Secreted proteins of human iPSC-derived blood vessel organoids under DMSO vehicle (rows 1–254 of 509)

Blood vessel organoids were grown from a human induced pluripotent stem cell line. The cells were pushed toward mesoderm and vascular fates, embedded in a collagen I–Matrigel gel to form capillary-like networks, then lifted out so they self-assembled into organoids made of endothelial cells and pericytes. Proteins released into supplement-free endothelial basal medium over 24 h with DMSO were concentrated and profiled. DMSO is the vehicle control for PFK15, an inhibitor of the glycolysis activator PFKFB3.

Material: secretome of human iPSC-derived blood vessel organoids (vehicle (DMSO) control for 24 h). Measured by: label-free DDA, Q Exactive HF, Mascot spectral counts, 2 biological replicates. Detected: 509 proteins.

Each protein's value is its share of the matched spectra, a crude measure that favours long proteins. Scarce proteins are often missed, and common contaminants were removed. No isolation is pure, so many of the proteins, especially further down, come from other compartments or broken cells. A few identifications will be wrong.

1. Fibronectin (FN1) | 4.6%, known location: secreted and extracellular space
2. Collagen alpha-1(I) chain (COL1A1) | 4.3%, known location: secreted and extracellular space
3. Basement membrane-specific heparan sulfate proteoglycan core protein (HSPG2) | 3.1%, known location: secreted and extracellular space
4. Laminin subunit gamma-1 (LAMC1) | 2.1%, known location: secreted and extracellular space
5. Laminin subunit beta-1 (LAMB1) | 2.1%, known location: secreted and extracellular space
6. Collagen alpha-1(III) chain (COL3A1) | 1.8%, known location: secreted and extracellular space
7. Myosin-9 (MYH9) | 1.8%, known location: cytoplasm and cytoskeleton
8. Filamin-A (FLNA) | 1.7%, known location: cytoplasm and cell cortex
9. Collagen alpha-2(I) chain (COL1A2) | 1.7%, known location: secreted and extracellular space
10. Tenascin (TNC) | 1.5%, known location: secreted and extracellular space
11. Vimentin (VIM) | 1.2%, known location: cytoplasm and cytoskeleton
12. Chondroitin sulfate proteoglycan 4 (CSPG4) | 1.1%, known location: cell membrane and apical cell membrane
13. Collagen alpha-1(V) chain (COL5A1) | 1.1%, known location: secreted and extracellular space
14. Laminin subunit alpha-1 (LAMA1) | 1.1%, known location: secreted and extracellular space
15. Peroxidasin homolog (PXDN) | 1%, known location: secreted and extracellular space
16. SPARC (SPARC) | 0.93%, known location: secreted and extracellular space
17. Thrombospondin-1 (THBS1) | 0.92%, known location: secreted and cell surface
18. Collagen alpha-2(IV) chain (COL4A2) | 0.92%, known location: secreted and extracellular space
19. Fibrillin-1 (FBN1) | 0.92%, known location: secreted and extracellular space
20. Alpha-actinin-4 (ACTN4) | 0.76%, known location: nucleus and cytoplasm
21. Alpha-actinin-1 (ACTN1) | 0.76%, known location: cytoplasm and cytoskeleton
22. Vinculin (VCL) | 0.74%, known location: cell membrane and cell junction
23. Talin-1 (TLN1) | 0.67%, known location: cell projection and ruffle membrane
24. 72 kDa type IV collagenase (MMP2) | 0.66%, known location: secreted and extracellular space
25. Collagen alpha-2(V) chain (COL5A2) | 0.65%, known location: secreted and extracellular space
26. Collagen alpha-1(IV) chain (COL4A1) | 0.64%, known location: secreted and extracellular space
27. Gelsolin (GSN) | 0.62%, known location: cytoplasm and cytoskeleton
28. Insulin-like growth factor-binding protein 7 (IGFBP7) | 0.6%, known location: secreted
29. Nidogen-2 (NID2) | 0.59%, known location: secreted and extracellular space
30. Heat shock cognate 71 kDa protein (HSPA8) | 0.56%, known location: cytoplasm and melanosome
31. Collagen alpha-1(XII) chain (COL12A1) | 0.56%, known location: secreted and extracellular space
32. Collagen alpha-1(XVIII) chain (COL18A1) | 0.55%, known location: secreted and extracellular space
33. Moesin (MSN) | 0.54%, known location: cell membrane and cytoplasm
34. Versican core protein (VCAN) | 0.53%, known location: secreted and extracellular space
35. Periostin (POSTN) | 0.53%, known location: Golgi and secreted
36. Spectrin alpha chain, non-erythrocytic 1 (SPTAN1) | 0.53%, known location: cytoplasm and cytoskeleton
37. Aggrecan core protein (ACAN) | 0.52%, known location: secreted and extracellular space
38. Prelamin-A/C (LMNA) | 0.51%, known location: nucleus and nucleoplasm
39. Collagen alpha-1(VI) chain (COL6A1) | 0.51%, known location: secreted and extracellular space
40. Fibulin-1 (FBLN1) | 0.5%, known location: secreted and extracellular space
41. Matrix metalloproteinase-9 (MMP9) | 0.49%, known location: secreted and extracellular space
42. Pyruvate kinase PKM (PKM) | 0.49%, known location: cytoplasm and nucleus
43. Annexin A2 (ANXA2) | 0.49%, known location: secreted and extracellular space
44. Alpha-enolase (ENO1) | 0.49%, known location: cytoplasm and cell membrane
45. Autotaxin (ENPP2) | 0.49%, known location: secreted
46. Transgelin (TAGLN) | 0.47%, known location: cytoplasm
47. Transforming growth factor-beta-induced protein ig-h3 (TGFBI) | 0.47%, known location: secreted and extracellular space
48. Fructose-bisphosphate aldolase A (ALDOA) | 0.46%, known location: cytoplasm and myofibril
49. Triosephosphate isomerase (TPI1) | 0.46%, known location: cytoplasm
50. Transitional endoplasmic reticulum ATPase (VCP) | 0.45%, known location: cytoplasm and cytosol
51. Lumican (LUM) | 0.45%, known location: secreted and extracellular space
52. Glyceraldehyde-3-phosphate dehydrogenase (GAPDH) | 0.44%, known location: cytoplasm and cytosol
53. Rab GDP dissociation inhibitor beta (GDI2) | 0.44%, known location: cytoplasm and membrane
54. Amyloid-beta precursor protein (APP) | 0.43%, known location: cell membrane and membrane
55. Follistatin-related protein 1 (FSTL1) | 0.43%, known location: secreted
56. Tropomyosin alpha-1 chain (TPM1) | 0.42%, known location: cytoplasm and cytoskeleton
57. Filamin-B (FLNB) | 0.42%, known location: cytoplasm and cell cortex
58. Agrin (AGRN) | 0.4%, known location: secreted and extracellular space
59. Protein disulfide-isomerase A3 (PDIA3) | 0.4%, known location: endoplasmic reticulum and melanosome
60. Heat shock protein HSP 90-alpha (HSP90AA1) | 0.39%, known location: nucleus and cytoplasm
61. Phosphoglycerate kinase 1 (PGK1) | 0.39%, known location: cytoplasm and cytosol
62. Caldesmon (CALD1) | 0.39%, known location: cytoplasm and cytoskeleton
63. Endoplasmic reticulum chaperone BiP (HSPA5) | 0.39%, known location: endoplasmic reticulum and melanosome
64. Keratin, type II cytoskeletal 8 (KRT8) | 0.38%, known location: cytoplasm and nucleus
65. Vascular endothelial growth factor receptor 1 (FLT1) | 0.37%, known location: cell membrane and endosome
66. Heat shock protein HSP 90-beta (HSP90AB1) | 0.36%, known location: cytoplasm and melanosome
67. Nidogen-1 (NID1) | 0.35%, known location: secreted and extracellular space
68. Insulin-like growth factor-binding protein 2 (IGFBP2) | 0.34%, known location: secreted
69. Calumenin (CALU) | 0.34%, known location: endoplasmic reticulum and Golgi
70. Nestin (NES) | 0.34%
71. Nucleobindin-1 (NUCB1) | 0.33%, known location: Golgi and cytoplasm
72. Elongation factor 2 (EEF2) | 0.33%, known location: cytoplasm and nucleus
73. Insulin-like growth factor-binding protein 5 (IGFBP5) | 0.32%, known location: secreted and cytoplasm
74. Collagen alpha-3(VI) chain (COL6A3) | 0.32%, known location: secreted and extracellular space
75. Spectrin beta chain, non-erythrocytic 1 (SPTBN1) | 0.32%, known location: cytoplasm and cytoskeleton
76. Fascin (FSCN1) | 0.31%, known location: cytoplasm and cytosol
77. Profilin-1 (PFN1) | 0.31%, known location: cytoplasm and cytoskeleton
78. Collagen alpha-1(XV) chain (COL15A1) | 0.3%, known location: secreted and extracellular space
79. Protein disulfide-isomerase (P4HB) | 0.3%, known location: endoplasmic reticulum and melanosome
80. L-lactate dehydrogenase A chain (LDHA) | 0.3%, known location: cytoplasm
81. Probable carboxypeptidase X1 (CPXM1) | 0.3%, known location: secreted
82. Cadherin-5 (CDH5) | 0.29%, known location: cell junction and adherens junction
83. Calsyntenin-3 (CLSTN3) | 0.29%, known location: postsynaptic cell membrane and endoplasmic reticulum
84. WD repeat-containing protein 1 (WDR1) | 0.29%, known location: cytoplasm and cytoskeleton
85. Tropomyosin alpha-4 chain (TPM4) | 0.28%, known location: cytoplasm and cytoskeleton
86. Serpin H1 (SERPINH1) | 0.28%, known location: endoplasmic reticulum
87. Collagen alpha-2(VI) chain (COL6A2) | 0.28%, known location: secreted and extracellular space
88. Cadherin-2 (CDH2) | 0.28%, known location: cell membrane and sarcolemma
89. Latent-transforming growth factor beta-binding protein 4 (LTBP4) | 0.28%, known location: secreted and extracellular space
90. Hyaluronan and proteoglycan link protein 1 (HAPLN1) | 0.27%, known location: secreted and extracellular space
91. Peroxiredoxin-1 (PRDX1) | 0.27%, known location: cytoplasm and melanosome
92. Prosaposin (PSAP) | 0.27%, known location: lysosome and secreted
93. Nucleolin (NCL) | 0.27%, known location: nucleus and nucleolus
94. Cofilin-1 (CFL1) | 0.27%, known location: nucleus and cytoplasm
95. Galectin-3-binding protein (LGALS3BP) | 0.27%, known location: secreted and extracellular space
96. Plastin-3 (PLS3) | 0.27%, known location: cytoplasm
97. Alpha-1-acid glycoprotein 1 (ORM1) | 0.26%, known location: secreted
98. Insulin-like growth factor-binding protein 4 (IGFBP4) | 0.26%, known location: secreted
99. Peptidyl-prolyl cis-trans isomerase B (PPIB) | 0.26%, known location: virion and endoplasmic reticulum
100. Peptidyl-prolyl cis-trans isomerase A (PPIA) | 0.26%, known location: cytoplasm and secreted
101. 14-3-3 protein beta/alpha (YWHAB) | 0.26%, known location: cytoplasm and melanosome
102. Serine protease HTRA1 (HTRA1) | 0.26%, known location: cell membrane and secreted
103. Cathepsin D (CTSD) | 0.25%, known location: lysosome and melanosome
104. Elongation factor 1-alpha 1 (EEF1A1) | 0.25%, known location: cytoplasm and nucleus
105. L-lactate dehydrogenase B chain (LDHB) | 0.25%, known location: cytoplasm and mitochondrion
106. Sulfhydryl oxidase 1 (QSOX1) | 0.25%, known location: Golgi and secreted
107. Endoplasmin (HSP90B1) | 0.24%, known location: endoplasmic reticulum and sarcoplasmic reticulum lumen
108. Biglycan (BGN) | 0.24%, known location: secreted and extracellular space
109. Extracellular sulfatase Sulf-1 (SULF1) | 0.24%, known location: endoplasmic reticulum and Golgi
110. Procollagen-lysine,2-oxoglutarate 5-dioxygenase 1 (PLOD1) | 0.24%, known location: rough endoplasmic reticulum membrane
111. High mobility group protein HMGI-C (HMGA2) | 0.23%, known location: nucleus
112. Alpha-1B-glycoprotein (A1BG) | 0.23%, known location: secreted
113. Neuropilin-1 (NRP1) | 0.22%, known location: secreted and mitochondrion
114. Secretogranin-2 (SCG2) | 0.22%, known location: secreted
115. Spondin-1 (SPON1) | 0.22%, known location: secreted and extracellular space
116. Reticulocalbin-1 (RCN1) | 0.22%, known location: endoplasmic reticulum
117. Transketolase (TKT) | 0.22%
118. Neuroblast differentiation-associated protein AHNAK (AHNAK) | 0.21%, known location: nucleus
119. Purine nucleoside phosphorylase (PNP) | 0.21%, known location: cytoplasm
120. Coiled-coil domain-containing protein 80 (CCDC80) | 0.2%, known location: secreted and extracellular space
121. Annexin A6 (ANXA6) | 0.2%, known location: cytoplasm and melanosome
122. Peroxiredoxin-6 (PRDX6) | 0.2%, known location: cytoplasm and lysosome
123. Annexin A1 (ANXA1) | 0.19%, known location: nucleus and cytoplasm
124. Keratin, type I cytoskeletal 18 (KRT18) | 0.19%, known location: nucleus and cytoplasm
125. Fibrillin-2 (FBN2) | 0.19%, known location: secreted and extracellular space
126. EGF-containing fibulin-like extracellular matrix protein 1 (EFEMP1) | 0.19%, known location: secreted and extracellular space
127. Corticotropin-releasing factor-binding protein (CRHBP) | 0.19%, known location: secreted
128. Serine protease 23 (PRSS23) | 0.18%, known location: secreted
129. Zinc-alpha-2-glycoprotein (AZGP1) | 0.18%, known location: secreted
130. Laminin subunit alpha-4 (LAMA4) | 0.18%, known location: secreted and extracellular space
131. Plasmalemma vesicle-associated protein (PLVAP) | 0.18%, known location: cell membrane and membrane
132. Phosphoglycerate mutase 1 (PGAM1) | 0.18%
133. Metalloproteinase inhibitor 1 (TIMP1) | 0.18%, known location: secreted
134. Adenylyl cyclase-associated protein 1 (CAP1) | 0.18%, known location: cell membrane
135. Brain acid soluble protein 1 (BASP1) | 0.18%, known location: cell membrane and cell projection
136. Afamin (AFM) | 0.18%, known location: secreted
137. Chloride intracellular channel protein 1 (CLIC1) | 0.18%, known location: nucleus and cytoplasm
138. Heterogeneous nuclear ribonucleoprotein K (HNRNPK) | 0.18%, known location: cytoplasm and nucleus
139. Inhibin beta A chain (INHBA) | 0.18%, known location: secreted
140. Transgelin-2 (TAGLN2) | 0.18%
141. Lysyl oxidase homolog 2 (LOXL2) | 0.17%, known location: secreted and extracellular space
142. Insulin-like growth factor-binding protein 3 (IGFBP3) | 0.17%, known location: secreted and nucleus
143. Nucleophosmin (NPM1) | 0.17%, known location: nucleus and nucleolus
144. Multimerin-1 (MMRN1) | 0.17%, known location: secreted
145. Endosialin (CD248) | 0.16%, known location: membrane
146. 45 kDa calcium-binding protein (SDF4) | 0.16%, known location: Golgi and cytoplasm
147. Heterogeneous nuclear ribonucleoproteins A2/B1 (HNRNPA2B1) | 0.16%, known location: nucleus and nucleoplasm
148. Glutathione S-transferase P (GSTP1) | 0.16%, known location: cytoplasm and mitochondrion
149. Protein disulfide-isomerase A4 (PDIA4) | 0.16%, known location: endoplasmic reticulum and melanosome
150. Tissue factor pathway inhibitor (TFPI) | 0.16%, known location: secreted and microsome membrane
151. Chloride intracellular channel protein 4 (CLIC4) | 0.16%, known location: cytoplasm and cytoskeleton
152. Dihydropyrimidinase-related protein 2 (DPYSL2) | 0.16%, known location: cytoplasm and cytosol
153. Ubiquitin-like modifier-activating enzyme 1 (UBA1) | 0.16%, known location: cytoplasm and mitochondrion
154. Phospholipid transfer protein (PLTP) | 0.15%, known location: secreted and nucleus
155. Coactosin-like protein (COTL1) | 0.15%, known location: cytoplasm and cytoskeleton
156. CCN family member 2 (CCN2) | 0.15%, known location: secreted and extracellular space
157. Calreticulin (CALR) | 0.15%, known location: endoplasmic reticulum and cytoplasm
158. Pentraxin-related protein PTX3 (PTX3) | 0.15%, known location: secreted
159. Lamin-B1 (LMNB1) | 0.15%, known location: nucleus
160. Heterogeneous nuclear ribonucleoprotein A1 (HNRNPA1/HNRNPA1L2) | 0.15%, known location: nucleus and cytoplasm
161. Clathrin heavy chain 1 (CLTC) | 0.15%, known location: cytoplasmic vesicle membrane and membrane
162. Myosin-10 (MYH10) | 0.15%, known location: cell projection and lamellipodium
163. Collagen alpha-1(XI) chain (COL11A1) | 0.15%, detected in 1 of 2, known location: secreted and extracellular space
164. Cathepsin B (CTSB) | 0.14%, known location: lysosome and melanosome
165. Zyxin (ZYX) | 0.14%, known location: cytoplasm and cytoskeleton
166. Ubiquitin carboxyl-terminal hydrolase isozyme L1 (UCHL1) | 0.14%, known location: cytoplasm and endoplasmic reticulum
167. Transaldolase (TALDO1) | 0.14%, known location: nucleus and cytoplasm
168. Lysosomal Pro-X carboxypeptidase (PRCP) | 0.14%, known location: lysosome
169. Calsyntenin-1 (CLSTN1) | 0.14%, known location: postsynaptic cell membrane and endoplasmic reticulum
170. Glucose-6-phosphate isomerase (GPI) | 0.14%, known location: cytoplasm and secreted
171. Polyubiquitin-B (UBB/UBC) | 0.14%, known location: cytoplasm and nucleus
172. Tissue-type plasminogen activator (PLAT) | 0.13%, known location: secreted and extracellular space
173. Elongation factor 1-gamma (EEF1G) | 0.13%
174. Cell surface glycoprotein MUC18 (MCAM) | 0.13%, known location: membrane
175. Malate dehydrogenase, cytoplasmic (MDH1) | 0.13%, known location: cytoplasm and cytosol
176. Glypican-1 (GPC1) | 0.13%, known location: cell membrane and endosome
177. Protein S100-A11 (S100A11) | 0.13%, known location: cytoplasm and nucleus
178. Parkinson disease protein 7 homolog (PARK7) | 0.13%, known location: cell membrane and cytoplasm
179. Lysosomal alpha-glucosidase (GAA) | 0.13%, known location: lysosome
180. Adipocyte enhancer-binding protein 1 (AEBP1) | 0.13%, known location: secreted and cytoplasm
181. Heterogeneous nuclear ribonucleoprotein D0 (HNRNPD) | 0.13%, known location: nucleus and cytoplasm
182. Interleukin enhancer-binding factor 3 (ILF3) | 0.13%, known location: nucleus and nucleolus
183. Histone H2B type 1-K (H2BC12/H2BC12L/H2BC5/…) | 0.12%, known location: nucleus and chromosome
184. Nucleoside diphosphate kinase B (NME2) | 0.12%, known location: cytoplasm and cell projection
185. Cystatin-C (CST3) | 0.12%, known location: secreted
186. Ribosome-binding protein 1 (RRBP1) | 0.12%, known location: endoplasmic reticulum
187. Heat shock 70 kDa protein 1B (HSPA1B) | 0.12%, known location: cytoplasm and cytoskeleton
188. Myristoylated alanine-rich C-kinase substrate (MARCKS) | 0.12%, known location: cell membrane and cytoplasm
189. Bone morphogenetic protein 1 (BMP1) | 0.12%, known location: Golgi and secreted
190. Laminin subunit alpha-5 (LAMA5/LAMA3) | 0.12%, known location: secreted and extracellular space
191. Filamin-C (FLNC) | 0.12%, known location: cytoplasm and membrane
192. Microtubule-associated protein 1B (MAP1B) | 0.12%, known location: cytoplasm and cytoskeleton
193. Splicing factor, proline- and glutamine-rich (SFPQ) | 0.11%, known location: nucleus and cytoplasm
194. Translationally-controlled tumor protein (TPT1) | 0.11%, known location: cytoplasm
195. Heat shock protein beta-1 (HSPB1) | 0.11%, known location: cytoplasm and nucleus
196. Tropomyosin alpha-3 chain (TPM3) | 0.11%, known location: cytoplasm and cytoskeleton
197. Drebrin (DBN1) | 0.11%, known location: cytoplasm and cell projection
198. Adapter SH3BGRL (SH3BGRL) | 0.11%, known location: cytoplasm and cytosol
199. Protein SET (SET) | 0.11%, known location: cytoplasm and cytosol
200. Midkine (MDK) | 0.11%, known location: secreted
201. Olfactomedin-like protein 3 (OLFML3) | 0.11%, known location: secreted
202. Isocitrate dehydrogenase [NADP] cytoplasmic (IDH1) | 0.11%, known location: cytoplasm and cytosol
203. Ras GTPase-activating-like protein IQGAP1 (IQGAP1) | 0.11%, known location: cell membrane and nucleus
204. Elongation factor 1-delta (EEF1D) | 0.11%, known location: nucleus
205. Cysteine and glycine-rich protein 1 (CSRP1) | 0.11%, known location: nucleus
206. LIM and SH3 domain protein 1 (LASP1) | 0.11%, known location: cytoplasm and cell cortex
207. EMILIN-1 (EMILIN1) | 0.11%, known location: secreted and extracellular space
208. AP-2 complex subunit beta (AP2B1) | 0.11%, detected in 1 of 2, known location: cell membrane and membrane
209. Fibroblast growth factor 2 (FGF2) | 0.1%, known location: secreted and nucleus
210. Dickkopf-related protein 3 (DKK3) | 0.1%, known location: secreted
211. F-actin-capping protein subunit beta (CAPZB) | 0.1%, known location: cytoplasm and cytoskeleton
212. Fructose-bisphosphate aldolase C (ALDOC) | 0.1%
213. Rho GDP-dissociation inhibitor 1 (ARHGDIA) | 0.1%, known location: cytoplasm
214. C-type lectin domain family 11 member A (CLEC11A) | 0.1%, known location: cytoplasm and secreted
215. Extracellular matrix protein 1 (ECM1) | 0.1%, known location: secreted and extracellular space
216. DNA repair nuclease/redox regulator APEX1 (APEX1) | 0.1%, known location: nucleus and nucleolus
217. 6-phosphogluconate dehydrogenase, decarboxylating (PGD) | 0.1%, known location: cytoplasm
218. Plasma protease C1 inhibitor (SERPING1) | 0.1%, known location: secreted
219. Rab GDP dissociation inhibitor alpha (GDI1) | 0.1%, known location: cytoplasm and Golgi
220. Procollagen C-endopeptidase enhancer 1 (PCOLCE) | 0.1%, known location: secreted
221. Plectin (PLEC) | 0.1%, known location: cytoplasm and cytoskeleton
222. Serpin B6 (SERPINB6) | 0.1%, known location: cytoplasm
223. Protein disulfide-isomerase A6 (PDIA6) | 0.1%, known location: endoplasmic reticulum and cell membrane
224. Complement factor H (CFH) | 0.1%, detected in 1 of 2, known location: secreted
225. Complement C4-A (C4A) | 0.093%, known location: secreted and synapse
226. Histone H2A type 2-C (H2AC20/H2AJ) | 0.092%, known location: nucleus and chromosome
227. 14-3-3 protein gamma (YWHAG) | 0.092%, known location: cytoplasm and cytosol
228. Phosphatidylethanolamine-binding protein 1 (PEBP1) | 0.092%, known location: cytoplasm
229. Myosin regulatory light chain 12B (MYL12B/MYL9) | 0.092%
230. Leucine-rich repeat-containing protein 59 (LRRC59) | 0.092%, known location: microsome membrane and endoplasmic reticulum
231. Cytochrome c (CYCS) | 0.092%, known location: mitochondrion
232. Coronin-1C (CORO1C) | 0.092%, known location: cell membrane and cell projection
233. Beta-2-microglobulin (B2M) | 0.092%, known location: secreted and cell surface
234. Cadherin-11 (CDH11) | 0.092%, known location: cell membrane
235. Interstitial collagenase (MMP1) | 0.092%, known location: secreted and extracellular space
236. Heterogeneous nuclear ribonucleoprotein Q (SYNCRIP) | 0.092%, known location: cytoplasm and microsome
237. Thioredoxin (TXN) | 0.092%, known location: nucleus and cytoplasm
238. Beta-hexosaminidase subunit alpha (HEXA) | 0.092%, known location: lysosome
239. Latent-transforming growth factor beta-binding protein 1 (LTBP1) | 0.092%, known location: secreted and extracellular space
240. Microtubule-associated protein 4 (MAP4) | 0.092%, known location: cytoplasm and cytoskeleton
241. Malate dehydrogenase, mitochondrial (MDH2) | 0.092%, known location: mitochondrion
242. Dystroglycan 1 (DAG1) | 0.082%, known location: secreted and extracellular space
243. Metalloproteinase inhibitor 2 (TIMP2) | 0.082%, known location: secreted
244. PDZ and LIM domain protein 5 (PDLIM5) | 0.082%, known location: postsynaptic density and presynapse
245. Serine protease HTRA3 (HTRA3) | 0.082%, known location: secreted
246. Puromycin-sensitive aminopeptidase (NPEPPS) | 0.082%, known location: cytoplasm and cytosol
247. Secreted frizzled-related protein 1 (SFRP1) | 0.082%, known location: secreted
248. Calponin-3 (CNN3) | 0.082%
249. Hsc70-interacting protein (ST13/ST13P4/ST13P5) | 0.082%, known location: cytoplasm
250. Adenosylhomocysteinase (AHCY) | 0.082%, known location: cytoplasm and melanosome
251. Complement C1q tumor necrosis factor-related protein 5 (C1QTNF5) | 0.082%, known location: secreted
252. Tumor protein D54 (TPD52L2) | 0.082%
253. Acidic leucine-rich nuclear phosphoprotein 32 family member A (ANP32A) | 0.082%, known location: nucleus and cytoplasm
254. Src substrate cortactin (CTTN) | 0.082%, known location: cytoplasm and cytoskeleton

Basement-membrane and interstitial matrix proteins lead the list: fibronectin, type I, III, IV and V collagens, perlecan (HSPG2), laminins, nidogen-2 and peroxidasin, along with the gelatinases MMP2 and MMP9. Both main cell types are represented, with the pericyte proteoglycan CSPG4 and the endothelial proteins VE-cadherin (CDH5) and multimerin-1. Abundant cytoskeletal and glycolytic proteins such as MYH9, filamin-A, vimentin and enolase point to some release from damaged cells, and part of the laminin and perlecan signal may come from leftover Matrigel, whose mouse proteins share many peptides with the human ones. Values are each protein's share of the total signal, not absolute amounts. The two replicates are pools of organoids from separate preparations of a single iPSC line, so they come from one donor.